**Zymomonas mobilis Uncharacterized RNA methyltransferase ZMO1179 (ZMO1179)**

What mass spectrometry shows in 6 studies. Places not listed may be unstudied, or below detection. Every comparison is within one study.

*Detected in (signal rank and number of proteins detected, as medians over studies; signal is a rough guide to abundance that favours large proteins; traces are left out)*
cultured cells | #840 of 1500 (6 studies, 760 to 1100)

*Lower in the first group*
Zymomonas mobilis ZM4 cells grown in rich medium with glucose; aerobic vs anaerobic growth, rich medium, stationary phase: 1.7× (n=3)
anaerobic minimal-medium cultures of Zymomonas mobilis ZM4 grown on glucose; 6 h vs first sample during ammonium-limited shift to N2 fixation: 2× (n=3)